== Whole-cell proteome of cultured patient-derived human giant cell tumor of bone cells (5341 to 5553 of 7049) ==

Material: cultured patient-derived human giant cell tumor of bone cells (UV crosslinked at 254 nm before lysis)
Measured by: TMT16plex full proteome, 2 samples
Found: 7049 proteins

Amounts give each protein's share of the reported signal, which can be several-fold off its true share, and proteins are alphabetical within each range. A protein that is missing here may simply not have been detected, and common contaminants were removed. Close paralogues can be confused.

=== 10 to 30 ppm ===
Ngg1 interacting factor 3 like 1 binding protein 1, isoform CRA_b (A0A024R341)
PCNA-associated factor (A0A0U1RQM0)
AKT3
ALAD
ALDH3B1
AMIGO2
ANKRD13A
APCDD1L
APOBEC3B
ARAF
ARHGAP31
ARID5B
ARL6
ASNSD1
ATP5ME
ATP5SL
BAD
BAG1
BBS7
BBX
BET1L
BLOC1S4
BRD9
BTBD9
C11orf54
C1GALT1
CA13
CBWD2
CCDC167
CCDC67
CCND1
CCNY
CDK14
CENPI
CENPS
CEP170B
CEP250
CEP41
CHMP6
CHSY1
CKMT1A
CLK1
CLSTN1
CMBL
CNNM3
CNRIP1
COL11A2
COPZ1
COQ7
CPM
CPVL
CRADD
CTIF
CXADR
CYLD
DCP1B
DENND3
DGKZ
DHRS1
DIP2C
DIS3L
DLC1
DLGAP4
DOT1L
DPP7
DROSHA
DSTYK
ELP4
EVI5
EYA3
FADS3
FAM162A
FAM169A
FBXO21
FKBP1A
FLCN
FOXRED2
GATAD1
GEMIN8
GNAO1
GNB5
GPATCH1
GTPBP3
GXYLT1
HAUS8
HELQ
HGH1
HMGN5
HSPBAP1
HTATIP2
HTRA1
IER3IP1
IL6ST
IMUP
INPP5A
IREB2
ITPA
KCTD4
KDM4A
KDM5A
KIF18A
KIFAP3
KRIT1
L3MBTL3
LAMTOR1
LPIN2
LPXN
LUC7L
MAP3K6
METAP1D
METTL14
MLF2
MMAB
MMS22L
MNT
MOCS2
MOXD1
MPP2
MRPL32
MTBP
MTHFR
MYSM1
NAXD
NCKAP5L
NCOA4
NCOA7
NDUFA5
NFIX
NISCH
NOCT
NRF1
OCLN
OGFOD3
OSBPL1A
PBX2
PCMTD1
PDRG1
PEX11B
PHF2
PIGO
PLEKHG3
PLEKHG4
POLR2L
POMGNT1
PSMG3
PTPN13
PTRH1
PUDP
RAB29
RASSF3
RBM45
RC3H1
RECQL5
REL
RELB
RHOT1
RHPN2
RNASEH1
RNF167
RTN2
RUFY3
SAR1A
SASS6
SCLT1
SELT
SEPT5
SERF2
SFXN2
SGCB
SGTB
SHKBP1
SLC17A5
SLC20A2
SNCA
STXBP6
SUPT20H
TAF12
TBC1D8B
TENM2
TEX2
TGOLN2
THEM6
TICAM1
TMEM59
TMEM9
TONSL
TRNAU1AP
TSC22D4
TSPAN15
TTC21B
TUBA1C
TUBGCP5
TUBGCP6
TULP3
UBAC1
UBE2F
UBE2G1
UGCG
UIMC1
USP1
USP12
VIMP
VWA5A
WDR45
WDR47
WNT5B
YIF1B
ZCRB1
ZDHHC7
ZNF277
ZNF512B
ZNF579
ZNF806